Chlorocebus sabaeus Heme oxygenase 1 (HMOX1)

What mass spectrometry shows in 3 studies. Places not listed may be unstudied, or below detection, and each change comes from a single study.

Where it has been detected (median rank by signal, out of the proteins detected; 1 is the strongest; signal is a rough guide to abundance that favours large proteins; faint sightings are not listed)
COS-7 cells — rank 1900 of 7900 (1 study)
Vero E6 cells — rank 1900 of 5100 (2 studies, 1100 to 2800)
Vero E6 cells (Chlorocebus sabaeus with Severe acute respiratory syndrome coronavirus 2) — rank 2300 of 5200 (2 studies, 1600 to 2900)